Pro-Ser

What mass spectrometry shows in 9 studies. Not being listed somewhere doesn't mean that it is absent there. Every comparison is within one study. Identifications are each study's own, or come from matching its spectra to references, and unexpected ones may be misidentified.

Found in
liver (Homo sapiens)  1 study
jejunum lumen (Homo sapiens)  1 study
intestinal lumen (Homo sapiens)  1 study
stool (Homo sapiens)  1 study
A549 cells (Homo sapiens)  1 study
A549 cells (Homo sapiens with Rickettsia parkeri)  1 study
urine (Homo sapiens)  1 study
hippocampus (Mus musculus)  1 study
hypothalamus (Mus musculus)  1 study
medulla (Mus musculus)  1 study
midbrain (Mus musculus)  1 study
olfactory bulb (Mus musculus)  1 study
pons (Mus musculus)  1 study
thalamus (Mus musculus)  1 study
basal ganglia (Mus musculus)  1 study
cecal contents (Mus musculus)  1 study
cecal contents (Mus musculus with Eggerthella lenta)  1 study
large intestine contents (Mus musculus)  1 study
large intestine contents (Mus musculus with Eggerthella lenta)  1 study
small intestine contents (Mus musculus)  1 study
small intestine contents (Mus musculus with Eggerthella lenta)  1 study
infected red blood cells (Plasmodium falciparum with Homo sapiens)  1 study

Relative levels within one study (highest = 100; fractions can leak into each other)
Mus musculus: thalamus 100, midbrain 90, pons 87, hypothalamus 78, down to cerebellum 47

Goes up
cerebral cortex of male and female C57BL/6NCrl mice | 16 weeks vs 3 weeks old | 2.8× (n=16)

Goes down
P. falciparum 3D7-infected human erythrocyte cultures | indolmycin vs untreated, 88 h after drug administration (second cycle, 44 hpi) | 2.2× (n=3)

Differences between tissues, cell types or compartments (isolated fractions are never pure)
Mus musculus | cerebellum vs cerebral cortex, both 16 weeks old | 6× lower (n=16)